Title: Pre-mRNA-processing factor 17 (PF3D7_1220100) in Plasmodium falciparum

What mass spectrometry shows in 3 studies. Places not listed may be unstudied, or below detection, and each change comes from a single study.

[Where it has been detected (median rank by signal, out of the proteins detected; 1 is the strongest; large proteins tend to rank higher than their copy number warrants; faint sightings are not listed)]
* cultured cells — no. 1900 of 3800 (2 studies, 1600 to 2300)
* asexual blood stage (Plasmodium falciparum with Homo sapiens) — no. 2800 of 5900 (1 study)
* gametocytes — no. 2800 of 4300 (1 study)